RAC2 (Ras-related C3 botulinum toxin substrate 2) in Homo sapiens [P15153] (entries 1 to 209 of 629)

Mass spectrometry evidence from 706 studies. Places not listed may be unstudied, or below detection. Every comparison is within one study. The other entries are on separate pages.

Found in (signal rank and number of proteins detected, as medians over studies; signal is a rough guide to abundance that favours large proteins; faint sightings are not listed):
CD8+ CAR-T cells [rank 31 of 6400 (1 study)]
CD4+ CAR-T cells [rank 38 of 5100 (1 study)]
activated CD4+ T cells [rank 45 of 3400 (1 study)]
induced regulatory T cells [rank 47 of 3500 (1 study)]
CD3+ T cells [rank 45 of 3100 (1 study)]
naive T cells [rank 63 of 5400 (1 study)]
conventional CD4+ T cells [rank 53 of 3000 (1 study)]
regulatory T cells [rank 55 of 3100 (1 study)]
bone marrow [rank 66 of 3800 (2 studies, 32 to 99)]
low-density neutrophils [rank 64 of 3200 (1 study)]
leukemic stem/progenitor cells [rank 110 of 7800 (1 study)]
memory T cells [rank 91 of 5500 (1 study)]
naive B cells [rank 74 of 3300 (2 studies, 70 to 78)]
mobilized peripheral blood CD34+ cells [rank 120 of 8300 (1 study)]
OPM-2 cells [rank 120 of 8100 (1 study)]
skin-derived mast cells [rank 88 of 4100 (1 study)]
chronic lymphocytic leukemia cells [rank 86 of 3800 (3 studies, 78 to 180)]
blood neutrophils [rank 88 of 3800 (9 studies, middle half 43 to 150)]
gastric tumor tissue immune cells [rank 58 of 1600 (1 study)]
CD4+ T cells [rank 120 of 4800 (4 studies, 83 to 570)]
umbilical cord blood [rank 80 of 2200 (1 study)]
peripheral blood leukocytes [rank 110 of 4100 (1 study)]
neutrophils [rank 97 of 2900 (5 studies, 34 to 1600)]
T cells [rank 110 of 3700 (7 studies, 55 to 470)]
skin mast cells [rank 100 of 2900 (1 study)]
adipose tissue mast cells [rank 100 of 3000 (1 study)]
CD8+ T cells [rank 88 of 2100 (3 studies, 63 to 91)]
microglia [rank 170 of 7200 (1 study)]
thymus [rank 110 of 3100 (1 study)]
CD34+ hematopoietic stem/progenitor cells [rank 190 of 7000 (1 study)]
Burkitt lymphoma tumor [rank 160 of 4900 (1 study)]
MFM223 and MDA-MB-231 cells [rank 190 of 6900 (1 study)]
AML cells [rank 180 of 5800 (4 studies, 57 to 2200)]
peripheral blood mononuclear cells [rank 180 of 5900 (5 studies, 50 to 680)]
macrophages [rank 140 of 3600 (2 studies, 58 to 230)]
distal colon [rank 98 of 1600 (1 study)]
leukocytes [rank 75 of 880 (1 study)]
monocytes [rank 140 of 2900 (4 studies, 100 to 370)]
monocytes (Homo sapiens with Zika virus) [rank 150 of 2800 (1 study)]
mature monocyte-derived dendritic cells [rank 170 of 3800 (1 study)]
ML-2 cells [rank 210 of 5800 (1 study)]
THP-1 macrophages [rank 200 of 4800 (10 studies, middle half 140 to 450)]
BE(2)-C cells [rank 240 of 7400 (1 study)]
proximal colon [rank 110 of 1600 (1 study)]
monocyte-derived mature dendritic cells [rank 180 of 3900 (1 study)]
LP-1 cells [rank 260 of 8100 (1 study)]
monocyte-derived mature dendritic cells (Homo sapiens with Human alphaherpesvirus 2) [rank 180 of 3900 (1 study)]
mature monocyte-derived dendritic cells (Homo sapiens with human herpesvirus 2) [rank 180 of 3800 (1 study)]
monocyte-derived macrophages [rank 180 of 3900 (10 studies, middle half 130 to 240)]
EOL-1 cells [rank 230 of 5900 (1 study)]
monocyte-derived mature dendritic cells (Homo sapiens with Human alphaherpesvirus 1) [rank 190 of 3900 (1 study)]
PL-21 cells [rank 230 of 5700 (1 study)]
gingival crevicular fluid (Homo sapiens with microbial community) [rank 150 of 2500 (1 study)]
HMy2.C1R cells [rank 270 of 7700 (1 study)]
mature monocyte-derived dendritic cells (Homo sapiens with human herpesvirus 1) [rank 190 of 3800 (1 study)]
terminal ileum [rank 130 of 1500 (1 study)]
white blood cells [rank 150 of 2100 (2 studies, 70 to 230)]
MOLM-13 cells [rank 260 of 5800 (3 studies, 36 to 710)]
THP-1 cells [rank 230 of 4400 (17 studies, middle half 190 to 340)]
iPSC-derived macrophages [rank 230 of 4500 (4 studies, 78 to 650)]
SKM-1 cells [rank 270 of 6000 (1 study)]
OCI-AML2 cells [rank 250 of 5200 (2 studies, 220 to 290)]
temporal lobe [rank 220 of 3800 (1 study)]
HL-60 cells [rank 240 of 4600 (6 studies, 13 to 3200)]
PLB-985 cells [rank 280 of 5900 (1 study)]
cholangiocytes [rank 320 of 7500 (1 study)]
MUTZ-3 cells [rank 250 of 4200 (1 study)]
KG-1a cells [rank 300 of 6000 (1 study)]
parietal cortex [rank 240 of 3700 (1 study)]
THP-1 cells (Homo sapiens with Mycobacterium marinum) [rank 230 of 3100 (1 study)]
MV4-11 cells [rank 330 of 6300 (6 studies, 140 to 640)]
MM.1S cells [rank 310 of 5400 (7 studies, 65 to 1900)]
peripheral blood leukemia cells [rank 320 of 5600 (3 studies, 120 to 460)]
HEL cells [rank 320 of 5500 (1 study)]
liver metastasis [rank 360 of 7000 (1 study)]
ME-1 cells [rank 340 of 5800 (1 study)]
OCI-AML5 cells [rank 340 of 5900 (1 study)]
peripheral blood AML blasts [rank 330 of 5500 (1 study)]
monocyte-derived dendritic cells [rank 210 of 2100 (1 study)]
MM6 cells [rank 350 of 5900 (1 study)]
stratum corneum [rank 270 of 3500 (1 study)]
lung endothelial cells [rank 420 of 8500 (1 study)]
tonsil [rank 210 of 2200 (1 study)]
SD-1 cells [rank 350 of 5700 (1 study)]
OCI-AML3 cells [rank 300 of 4300 (3 studies, 240 to 340)]
drain fluid [rank 180 of 1500 (1 study)]
kidney endothelial cells [rank 430 of 8500 (1 study)]
RS4;11 cells [rank 360 of 5800 (1 study)]
occipital cortex [rank 290 of 3800 (1 study)]
C1R cells [rank 230 of 2200 (1 study)]
CD34+ bone marrow cells [rank 320 of 4100 (1 study)]
brain endothelial cells [rank 460 of 8500 (1 study)]
Kasumi-1 cells [rank 340 of 4500 (3 studies, 300 to 680)]
bone marrow leukemic blasts [rank 240 of 2200 (1 study)]
kidney cortex [rank 160 of 960 (1 study)]
MEG-01 cells [rank 450 of 7300 (2 studies, 380 to 510)]
saliva (microbial community with Homo sapiens) [rank 180 of 1100 (1 study)]
LOUCY cells [rank 320 of 3600 (1 study)]
lymphoma cell lines [rank 510 of 9100 (1 study)]
cardiac endothelial cells [rank 490 of 8400 (1 study)]
KG-1 cells [rank 420 of 6000 (1 study)]
blood outgrowth endothelial cells [rank 490 of 8300 (1 study)]
NB4 cells [rank 380 of 4900 (2 studies, 300 to 450)]
CD4+CCR6+ T cells [rank 390 of 5000 (1 study)]
platelets [rank 310 of 3100 (7 studies, 78 to 570)]
bone marrow plasma cells [rank 400 of 4900 (2 studies, 310 to 480)]
RPMI-8226 cells [rank 400 of 4900 (3 studies, 230 to 920)]
HSB-2 cells [rank 340 of 3300 (1 study)]
dental plaque (microbial community with Homo sapiens) [rank 290 of 2500 (1 study)]
Mono-Mac-6 cells [rank 460 of 6000 (1 study)]
LX-2 cells [rank 500 of 7300 (2 studies, 430 to 580)]
blood [rank 340 of 3400 (1 study)]
SET-2 cells [rank 460 of 5900 (1 study)]
liver endothelial cells [rank 570 of 8400 (1 study)]
melanoma [rank 540 of 7300 (3 studies, 170 to 3300)]
THP-1 cells (Homo sapiens with Semliki Forest virus) [rank 440 of 4900 (1 study)]
medulla oblongata [rank 340 of 2900 (1 study)]
PSN1 cells [rank 610 of 8900 (1 study)]
sputum [rank 240 of 1400 (4 studies, 49 to 280)]
liver sinusoidal endothelial cells [rank 550 of 6800 (1 study)]
endothelial colony forming cells [rank 610 of 8300 (1 study)]
HEL92.1.7 cells [rank 530 of 5800 (1 study)]
saliva [rank 190 of 770 (5 studies, 160 to 390)]
esophagus [rank 530 of 5800 (3 studies, 300 to 3600)]
SIG-M5 cells [rank 540 of 5800 (1 study)]
IMR-90 cells [rank 620 of 7500 (1 study)]
UT-7 cells [rank 550 of 5900 (1 study)]
MOLT-16 cells [rank 420 of 3400 (1 study)]
ocular surface [rank 290 of 1600 (1 study)]
Jurkat cells [rank 520 of 5000 (18 studies, middle half 320 to 900)]
circulating osteoprogenitor cells [rank 400 of 2900 (1 study)]
AML blasts [rank 590 of 5800 (2 studies, 200 to 980)]
CCRF-CEM cells [rank 470 of 3600 (1 study)]
HT-1080 cells [rank 640 of 6600 (4 studies, 120 to 3000)]
tumor-associated macrophages [rank 530 of 4700 (2 studies, 420 to 640)]
ovary [rank 380 of 2300 (1 study)]
oral squamous cell carcinoma [rank 550 of 4600 (1 study)]
adrenal gland [rank 490 of 3600 (1 study)]
brain microvascular endothelial cells [rank 580 of 4900 (5 studies, 510 to 1100)]
H460 cells [rank 670 of 6500 (1 study)]
anus [rank 420 of 2600 (1 study)]
synovial fluid [rank 190 of 490 (1 study)]
carotid atherosclerotic plaque [rank 560 of 4400 (1 study)]
EGI-1 cells [rank 650 of 5800 (1 study)]
seminal vesicle [rank 370 of 1800 (1 study)]
T-ALL cells [rank 760 of 7500 (1 study)]
nasal secretions [rank 330 of 1400 (1 study)]
surgical drain fluid [rank 360 of 1700 (1 study)]
thrombus [rank 370 of 1800 (2 studies, 290 to 450)]
spleen [rank 500 of 3200 (1 study)]
lung adenocarcinoma cells [rank 670 of 5600 (3 studies, 520 to 1300)]
wound fluid [rank 240 of 750 (1 study)]
prostate [rank 360 of 1600 (2 studies, 230 to 490)]
head and neck squamous cell carcinoma tumor [rank 870 of 9200 (1 study)]
SH-SY5Y cells [rank 850 of 8400 (5 studies, 400 to 6000)]
sonicate fluid [rank 400 of 1900 (2 studies, 310 to 490)]
appendix [rank 420 of 2000 (1 study)]
triple-negative breast cancer cells [rank 450 of 2300 (1 study)]
ALL-SIL cells [rank 550 of 3300 (1 study)]
iPSC-derived microglia [rank 660 of 4800 (4 studies, 55 to 2200)]
SCC-25 cells [rank 550 of 3300 (1 study)]
SW1990 cells [rank 810 of 7000 (1 study)]
bone marrow mesenchymal progenitor cells [rank 570 of 3500 (1 study)]
KMS-34 cells [rank 680 of 4700 (1 study)]
Ramos cells [rank 670 of 4500 (5 studies, 92 to 1200)]
jejunal mucosa [rank 810 of 6400 (1 study)]
KM12C cells [rank 830 of 6800 (1 study)]
PEER cells [rank 590 of 3400 (1 study)]
thyroid [rank 480 of 2200 (1 study)]
SUP-T1 cells [rank 530 of 2700 (2 studies, 140 to 920)]
SU.86.86 cells [rank 920 of 7900 (1 study)]
hepatic stellate cells [rank 820 of 6400 (1 study)]
skin [rank 590 of 3200 (8 studies, middle half 410 to 1000)]
bile duct [rank 550 of 2800 (2 studies, 290 to 820)]
U-87 MG cells [rank 920 of 7400 (3 studies, 370 to 1000)]
gastric tumor stroma [rank 420 of 1500 (1 study)]
Mast97 cells [rank 1000 of 8700 (1 study)]
KCNR cells [rank 1000 of 8700 (1 study)]
KARPAS-45 cells [rank 630 of 3400 (1 study)]
blood platelets [rank 560 of 2600 (4 studies, 170 to 1600)]
ileum [rank 660 of 3500 (1 study)]
hematopoietic stem cells [rank 660 of 3500 (1 study)]
adipose-derived stem cells [rank 620 of 3100 (1 study)]
endometrium [rank 700 of 4000 (1 study)]
keratinocytes [rank 730 of 4200 (5 studies, 210 to 2900)]
umbilical vein endothelial cells [rank 850 of 5600 (4 studies, 110 to 2100)]
abdominal aorta [rank 280 of 600 (1 study)]
MAST109 cells [rank 1100 of 8700 (1 study)]
HMEC-1 cells [rank 670 of 3300 (1 study)]
AMO-1 cells [rank 730 of 3900 (2 studies, 410 to 1100)]
bronchoalveolar lavage fluid (Homo sapiens with Severe acute respiratory syndrome coronavirus 2) [rank 310 of 720 (1 study)]
CuFi-5 cells [rank 710 of 3700 (1 study)]
gingival crevicular fluid [rank 350 of 880 (1 study)]
HPB-ALL cells [rank 670 of 3200 (1 study)]
placenta barrier model [rank 1000 of 7000 (1 study)]
colon submucosa/wall [rank 650 of 3000 (1 study)]
U937 cells [rank 880 of 5400 (6 studies, 350 to 3800)]
P12-ICHIKAWA cells [rank 710 of 3300 (1 study)]
H441 cells [rank 1100 of 7700 (2 studies, 690 to 1500)]
HBLAK cells [rank 610 of 2400 (1 study)]
skin tumor [rank 290 of 530 (1 study)]
epidermal keratinocytes [rank 580 of 2100 (2 studies, 400 to 760)]
pancreas [rank 1000 of 6200 (3 studies, 240 to 3400)]
intracellular in epithelial cells (Pseudomonas aeruginosa with Homo sapiens) [rank 830 of 4200 (1 study)]
jejunal enterocytes [rank 1000 of 6200 (1 study)]
KM12SM cells [rank 1100 of 6700 (1 study)]
placenta [rank 650 of 2500 (1 study)]
OSU-CLL cells [rank 380 of 840 (1 study)]
bronchoalveolar lavage fluid [rank 590 of 1900 (4 studies, 93 to 680)]